## Maize seedling root proteome after five days of Herbaspirillum seropedicae inoculation versus uninoculated roots

Herbaspirillum seropedicae is a nitrogen-fixing, auxin-producing endophyte that colonizes grass roots and is used as a plant-growth-promoting inoculant. Germinated maize seedlings were grown in aerated calcium chloride solution without added nitrogen, either with or without strain HRC54. Roots were harvested five days after inoculation, a few days before the gains in seedling biomass become evident.

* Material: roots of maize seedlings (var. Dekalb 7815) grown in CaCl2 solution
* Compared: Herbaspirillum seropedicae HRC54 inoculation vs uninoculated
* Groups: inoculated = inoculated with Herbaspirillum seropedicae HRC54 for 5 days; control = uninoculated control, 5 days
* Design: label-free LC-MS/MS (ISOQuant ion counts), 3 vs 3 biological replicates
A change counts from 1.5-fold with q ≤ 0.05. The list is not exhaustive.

Of 1055 proteins tested, 69 were higher and 95 lower in “inoculated” than in “control”.

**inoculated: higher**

| Gene name | Protein name | Fold | q |
| --- | --- | --- | --- |
| LOC100383860 | Plasma membrane ATPase | 7.1-fold | 0.002 |
| LOC100281042 | Phenylalanine ammonia-lyase | 6-fold | 0.002 |
| ZEAMMB73_Zm00001d014817 | GDSL esterase/lipase | 4.6-fold | 0.03 |
| ZEAMMB73_Zm00001d007187 | Hydroxyproline-rich glycoprotein family protein | 4.1-fold | 0.002 |
| ZEAMMB73_Zm00001d053580 | Acetyltransferase component of pyruvate dehydrogenase complex | 3.2-fold | 0.008 |
| ZEAMMB73_Zm00001d022277 | TolB protein-related | 3.2-fold | 0.01 |
| LOC100279748 | Phosphoenolpyruvate carboxykinase homolog2 | 3.2-fold | 0.002 |
| ZEAMMB73_Zm00001d005315 | Calcium-dependent lipid-binding (CaLB domain) family protein | 3-fold | 0.02 |
| LOC100193614 | Glutamate dehydrogenase | 2.9-fold | 0.008 |
| ZEAMMB73_Zm00001d007753 | Eukaryotic aspartyl protease family protein | 2.9-fold | 0.002 |
| ZEAMMB73_Zm00001d014258 | Alanine aminotransferase5 | 2.8-fold | 0.02 |
| CALM1 | Calmodulin | 2.8-fold | 0.02 |
| P80608 | Cysteine synthase | 2.6-fold | 0.02 |
| LOC100282207 | 2-hydroxy-3-oxopropionate reductase | 2.5-fold | 0.01 |
| LOC100381846 | Glutamate--cysteine ligase chloroplastic | 2.3-fold | 0.01 |
| LOC100192654 | Selenium-binding protein 3 | 2.2-fold | 0.01 |
| LOC100194386 | Shikimate O-hydroxycinnamoyltransferase | 2.2-fold | 0.02 |
| LOC100273650 | Putative carboxylesterase 8 | 2.1-fold | 0.03 |
| LOC100285633 | Patatin | 2-fold | 0.04 |
| GLN6 | Glutamine synthetase root isozyme 1 | 2-fold | 0.008 |
| GST4 | Glutathione S-transferase 4 | 2-fold | 0.005 |
| LOC100193335 | Ras-related protein RABA2a | 2-fold | 0.01 |
| ZEAMMB73_Zm00001d044665 | V-type proton ATPase subunit C | 2-fold | 0.01 |
| Q7SIC9 | Transketolase, chloroplastic | 1.9-fold | 0.004 |
| ZEAMMB73_Zm00001d006309 | UTP--glucose-1-phosphate uridylyltransferase 1 | 1.9-fold | 0.03 |
| GS1-5 | Glutamine synthetase root isozyme 5 | 1.9-fold | 0.008 |
| LOC100191418 | Putative beta-D-xylosidase 7 | 1.9-fold | 0.04 |
| LOC100275174 | Citrate synthase | 1.9-fold | 0.02 |
| NFR | NADH-cytochrome b5 reductase | 1.9-fold | 0.008 |
| LOC100192461 | Serine hydroxymethyltransferase | 1.9-fold | 0.02 |
| ZEAMMB73_Zm00001d049597 | External alternative NAD(P)H-ubiquinone oxidoreductase B4 mitochondrial | 1.9-fold | 0.02 |
| ZEAMMB73_Zm00001d037606 | Importin subunit alpha | 1.9-fold | 0.04 |
| ZEAMMB73_Zm00001d022341 | NADH dehydrogenase [ubiquinone] flavoprotein 1 mitochondrial | 1.9-fold | 0.03 |
| LOC100285847 | Cytokinin riboside 5'-monophosphate phosphoribohydrolase | 1.8-fold | 0.02 |
| LOC100193286 | Putative fructokinase-6 chloroplastic | 1.8-fold | 0.01 |
| ZEAMMB73_Zm00001d040084 | Fructose-bisphosphate aldolase | 1.8-fold | 0.008 |
| LOC100285908 | Opaque endosperm7 | 1.8-fold | 0.02 |
| LOC100283449 | Beta alanine synthase1 | 1.8-fold | 0.03 |
| ZEAMMB73_Zm00001d017258 | Succinate--CoA ligase | 1.7-fold | 0.04 |
| LOC100193140 | Proteasome subunit alpha type | 1.7-fold | 0.02 |
| LOC100501088 | Lipase-like | 1.7-fold | 0.05 |
| ZEAMMB73_Zm00001d044339 | Aldehyde dehydrogenase3 | 1.7-fold | 0.02 |
| PAL1 | Phenylalanine/tyrosine ammonia-lyase | 1.7-fold | 0.02 |
| ZEAMMB73_Zm00001d003016 | Phenylalanine ammonia-lyase | 1.7-fold | 0.03 |
| ZEAMMB73_Zm00001d053663 | Fumarylacetoacetase | 1.7-fold | 0.04 |
| LOC100502020 | Fructose-bisphosphate aldolase | 1.7-fold | 0.01 |
| LOC100280301 | Carboxypeptidase | 1.7-fold | 0.03 |
| LOC100192017 | D-amino-acid transaminase chloroplastic | 1.7-fold | 0.02 |
| ZEAMMB73_Zm00001d049179 | O-methyltransferase ZRP4 | 1.7-fold | 0.02 |
| LOC103652771 | Dirigent protein | 1.6-fold | 0.03 |
| ZEAMMB73_Zm00001d043601 | Malic enzyme | 1.6-fold | 0.03 |
| ZEAMMB73_Zm00001d020309 | Enolase 1 chloroplastic | 1.6-fold | 0.03 |
| LOC100282847 | UDP-glucose 6-dehydrogenase | 1.6-fold | 0.01 |
| ZEAMMB73_Zm00001d046456 | 3-hydroxyisobutyryl-CoA hydrolase-like protein 3 mitochondrial | 1.6-fold | 0.03 |
| LOC103646212 | Adenosine kinase 2 | 1.6-fold | 0.03 |
| LOC100285365 | NAD(P)H dehydrogenase (Quinone) FQR1 | 1.6-fold | 0.03 |
| LOC100284286 | Succinate--CoA ligase | 1.6-fold | 0.03 |
| ZEAMMB73_Zm00001d017274 | Phenylalanine ammonia-lyase | 1.6-fold | 0.02 |
| LOC100194018 | USP family protein | 1.6-fold | 0.02 |
| LOC100281592 | Glucose-6-phosphate isomerase | 1.6-fold | 0.03 |
| ZEAMMB73_Zm00001d020669 | Formate tetrahyrofolate ligase | 1.6-fold | 0.03 |
| FRK1 | Fructokinase-1 | 1.5-fold | 0.01 |
| LOC100217217 | 2-Cys peroxiredoxin BAS1 chloroplastic | 1.5-fold | 0.04 |

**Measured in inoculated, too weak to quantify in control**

| Gene | Protein | Replicates detected |
| --- | --- | --- |
| ZEAMMB73_Zm00001d018468 | Formaldehyde dehydrogenase homolog1 | 3/3 |
| ZEAMMB73_Zm00001d043752 | Glycosyltransferase | 3/3 |
| ZEAMMB73_Zm00001d013505 | Proteasome subunit beta type | 3/3 |
| ZEAMMB73_Zm00001d040457 | Serine hydroxymethyltransferase 4 | 3/3 |
| LOC103634444 | Pyruvate decarboxylase 2 | 3/3 |
| ZEAMMB73_Zm00001d004479 | Pyrophosphate--fructose 6-phosphate 1-phosphotransferase subunit alpha 2 | 3/3 |

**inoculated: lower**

| Symbol | Description | Fold | q |
| --- | --- | --- | --- |
| ZEAMMB73_Zm00001d018619 | Peroxidase | 14-fold | 0.002 |
| mbd115 | Brain acid soluble protein 1 | 11-fold | 0.007 |
| ZEAMMB73_Zm00001d041663 | Jasmonate-induced protein | 6.7-fold | 0.01 |
| ZEAMMB73_Zm00001d036161 | Coatomer subunit beta'-3 | 6.2-fold | 0.002 |
| ZEAMMB73_Zm00001d047479 | Superoxide dismutase | 5.4-fold | 0.01 |
| LOC100283794 | Jasmonate-induced protein | 4.5-fold | 0.03 |
| PIP2-4 | Aquaporin PIP2-4 | 4.4-fold | 0.02 |
| LOC100273061 | Peroxidase | 4.2-fold | 0.02 |
| LOC107548102 | Peroxidase | 4.2-fold | 0.03 |
| LOC100274054 | Fasciclin-like arabinogalactan protein 2 | 4-fold | 0.002 |
| PIP1-1 | Aquaporin PIP1-1 | 3.9-fold | 0.03 |
| PIP2-3 | Aquaporin PIP2-3 | 3.9-fold | 0.02 |
| ZEAMMB73_Zm00001d038649 | 14-3-3-like protein GF14 nu | 3.6-fold | 0.002 |
| LOC100857032 | Cold shock protein 2 | 3.5-fold | 0.002 |
| PER66 | Peroxidase | 3-fold | 0.03 |
| LOC100283354 | Prolyl carboxypeptidase like protein | 3-fold | 0.01 |
| ZEAMMB73_Zm00001d003457 | PLAT domain-containing protein 3 | 2.9-fold | 0.03 |
| ZEAMMB73_Zm00001d005421 | Aquaporin PIP2-2 | 2.8-fold | 0.01 |
| LOC100193733 | Peroxidase | 2.8-fold | 0.03 |
| ZEAMMB73_Zm00001d039173 | Hypersensitive induced reaction3 | 2.7-fold | 0.03 |
| LOC100193522 | Glycerol kinase | 2.6-fold | 0.02 |
| ZEAMMB73_Zm00001d016189 | Dirigent | 2.5-fold | 0.03 |
| LOC100274039 | Early nodulin-like protein 16 | 2.5-fold | 0.005 |
| LOC100282076 | Lichenase-2 | 2.5-fold | 0.008 |
| ZEAMMB73_Zm00001d041214 | Plasma membrane ATPase | 2.5-fold | 0.01 |
| ZEAMMB73_Zm00001d029762 | Hexose transporter | 2.4-fold | 0.01 |
| ZEAMMB73_Zm00001d002373 | 26S proteasome non-ATPase regulatory subunit 1 homolog | 2.4-fold | 0.03 |
| ZEAMMB73_Zm00001d003006 | Aquaporin PIP2-5 | 2.4-fold | 0.03 |
| LOC100280334 | Vacuolar-type H+-pyrophosphatase5 | 2.3-fold | 0.02 |
| PIP1-5 | Aquaporin PIP1-5 | 2.2-fold | 0.008 |
| ZEAMMB73_Zm00001d047638 | Calcium-dependent phosphotriesterase superfamily protein | 2.2-fold | 0.03 |
| ZEAMMB73_Zm00001d023734 | Glycine-rich protein2 | 2.2-fold | 0.03 |
| RAB2A | Ras-related protein Rab-2-A | 2.2-fold | 0.03 |
| ZEAMMB73_Zm00001d027490 | Plasma membrane ATPase | 2.2-fold | 0.04 |
| ZEAMMB73_Zm00001d005812 | Sterile alpha motif (SAM) domain-containing protein | 2.1-fold | 0.04 |
| LOC100274443 | 26S proteasome non-ATPase regulatory subunit 1 homolog | 2.1-fold | 0.04 |
| ZEAMMB73_Zm00001d031971 | Vignain | 2.1-fold | 0.05 |
| ZEAMMB73_Zm00001d040704 | ATP-dependent DNA helicase | 2.1-fold | 0.02 |
| LOC542525 | Chitinase chem5 | 2.1-fold | 0.02 |
| LOC100284250 | NDR1/HIN1-like 1 | 2.1-fold | 0.005 |
| LOC542549 | Nana plant2 | 2.1-fold | 0.03 |
| cox2 | Cytochrome c oxidase subunit 2 | 2.1-fold | 0.02 |
| LOC103639463 | Mitochondrial outer membrane protein porin 2 | 2-fold | 0.01 |
| LOC100281032 | Peroxidase | 2-fold | 0.04 |
| ZEAMMB73_Zm00001d009567 | Fasciclin-like arabinogalactan protein 7 | 2-fold | 0.02 |
| ZEAMMB73_Zm00001d017526 | Aquaporin PIP1-2 | 2-fold | 0.01 |
| ZEAMMB73_Zm00001d038792 | Phosphotransferase | 1.9-fold | 0.02 |
| LOC103642212 | Harpin inducing protein | 1.9-fold | 0.04 |
| LOC103643317 | Aminopeptidase | 1.9-fold | 0.02 |
| ZEAMMB73_Zm00001d026653 | BR-signaling kinase 3 | 1.9-fold | 0.04 |
| LOC100280729 | Fasciclin-like arabinogalactan protein 2 | 1.8-fold | 0.02 |
| LOC542505 | Peroxidase | 1.8-fold | 0.05 |
| ZEAMMB73_Zm00001d036541 | Insect resistance2 | 1.8-fold | 0.02 |
| LOC100381284 | Serine/threonine-protein phosphatase | 1.8-fold | 0.04 |
| ZEAMMB73_Zm00001d019563 | Aquaporin PIP2-1 | 1.8-fold | 0.02 |
| ZEAMMB73_Zm00001d006009 | Fasciclin-like arabinogalactan protein 7 | 1.8-fold | 0.02 |
| LOC100273471 | RNA-binding (RRM/RBD/RNP motifs) family protein | 1.8-fold | 0.02 |
| LOC100277743 | Triacylglycerol lipase-like 1 | 1.8-fold | 0.01 |
| LOC103627358 | Glycerophosphodiester phosphodiesterase GDPDL3 | 1.7-fold | 0.02 |
| LOC542617 | 40S ribosomal protein S27 | 1.7-fold | 0.04 |
| CRT | Calreticulin | 1.7-fold | 0.02 |
| ZEAMMB73_Zm00001d002690 | Plasma membrane intrinsic protein1 | 1.7-fold | 0.03 |
| LOC542459 | S-(hydroxymethyl)glutathione dehydrogenase | 1.7-fold | 0.02 |
| ZEAMMB73_Zm00001d033552 | Plasma membrane ATPase | 1.7-fold | 0.03 |
| ZEAMMB73_Zm00001d024000 | Beta-glucosidase3 | 1.7-fold | 0.02 |
| LOC542510 | Phosphotransferase | 1.7-fold | 0.04 |
| ZEAMMB73_Zm00001d020898 | Heat shock protein 90-2 | 1.7-fold | 0.02 |
| ZEAMMB73_Zm00001d045482 | Serine/threonine-protein phosphatase 2A 65 kDa regulatory subunit A beta isoform | 1.6-fold | 0.04 |
| ZEAMMB73_Zm00001d037876 | Putative ribosomal protein S4 (RPS4A) family protein | 1.6-fold | 0.03 |
| LOC100194034 | Peroxidase | 1.6-fold | 0.03 |
| PIP1-3 | Aquaporin PIP1-3/PIP1-4 | 1.6-fold | 0.03 |
| LOC100382290 | Tubulin beta chain | 1.6-fold | 0.05 |
| ZEAMMB73_Zm00001d043195 | Metacaspase-6 | 1.6-fold | 0.03 |
| LOC107546759 | Peroxidase | 1.6-fold | 0.03 |
| LOC100383470 | Monocopper oxidase-like protein SKU5 | 1.6-fold | 0.04 |
| LOC100191802 | Dolichyl-diphosphooligosaccharide--protein glycosyltransferase 48 kDa subunit | 1.6-fold | 0.03 |
| LOC542529 | 40S ribosomal protein S6 | 1.6-fold | 0.02 |
| LOC103634588 | Alpha-L-arabinofuranosidase 1 | 1.6-fold | 0.03 |
| ZEAMMB73_Zm00001d022378 | Protein transport protein SEC31 homolog B | 1.6-fold | 0.04 |
| LOC100286153 | 5-methyltetrahydropteroyltriglutamate--homocysteine methyltransferase | 1.5-fold | 0.03 |
| LOC100284305 | ADP,ATP carrier protein | 1.5-fold | 0.03 |
| ZEAMMB73_Zm00001d006760 | Eukaryotic translation initiation factor 5A | 1.5-fold | 0.03 |
| LOC100282748 | Aldehyde dehydrogenase family 7 member B4 | 1.5-fold | 0.05 |
| LOC542421 | Calnexin homolog2 | 1.5-fold | 0.03 |
| nfa104 | Nucleosome/chromatin assembly factor A104 | 1.5-fold | 0.04 |

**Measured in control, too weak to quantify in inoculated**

| Gene | Protein name | Replicates detected |
| --- | --- | --- |
| ZEAMMB73_Zm00001d040705 | Peroxidase | 3/3 |
| GST1 | Glutathione S-transferase 1 | 3/3 |
| LOC100273479 | Peroxidase | 3/3 |
| LOC100283865 | Peroxidase | 3/3 |
| LOC103650080 | Peroxidase | 3/3 |
| ZEAMMB73_Zm00001d016118 | ATP synthase subunit 1 | 3/3 |
| LOC103625882 | Glycosyl hydrolase family protein | 3/3 |
| ZEAMMB73_Zm00001d050344 | Callose synthase 7 | 3/3 |
| ZEAMMB73_Zm00001d043309 | Glycosyl hydrolase family protein | 3/3 |
| ZEAMMB73_Zm00001d010064 | Peroxidase | 3/3 |

Enzymes that assimilate nitrogen into amino acids are higher in inoculated roots, including glutamate dehydrogenase, alanine aminotransferase and two root glutamine synthetase isozymes, along with phenylalanine ammonia-lyase and the TCA-cycle enzymes citrate synthase and succinate–CoA ligase. Many class III peroxidases, several PIP aquaporins and jasmonate-induced proteins are lower. Plasma membrane ATPase isoforms move in opposite directions, and because only maize sequences were searched, any bacterial proteins were not detected.